Title: PF3D7_0931000 (Elongation factor Tu, putative) in Plasmodium falciparum [Q8I2K5]

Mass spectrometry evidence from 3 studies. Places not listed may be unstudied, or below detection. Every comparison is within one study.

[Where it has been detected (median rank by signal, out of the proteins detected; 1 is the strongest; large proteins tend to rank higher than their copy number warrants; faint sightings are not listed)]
asexual blood stage (Plasmodium falciparum with Homo sapiens) — #1600 of 5900 (1 study)
gametocytes — #2000 of 4300 (1 study)
cultured cells — #2000 of 3800 (2 studies, 1800 to 2200)